**Danio rerio ppp4r2b Serine/threonine-protein phosphatase 4 regulatory subunit 2-B**

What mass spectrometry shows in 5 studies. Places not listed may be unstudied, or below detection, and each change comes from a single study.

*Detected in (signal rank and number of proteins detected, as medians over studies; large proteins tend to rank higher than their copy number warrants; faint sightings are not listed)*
embryo; rank 2400 of 5700 (2 studies, 2200 to 2500)
PAC2 cells; rank 2700 of 6400 (1 study)
sperm; rank 3200 of 4700 (1 study)
larval trunk; rank 4000 of 5700 (1 study)

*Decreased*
zebrafish PAC2 embryonic cell line cultured cells | day 28 (late stationary phase) vs day 4 (early exponential phase) | 2.1× (n=3)
zebrafish PAC2 embryonic cell line cultured cells | day 18 (early stationary phase) vs day 7 (mid-exponential phase) | 1.6× (n=3)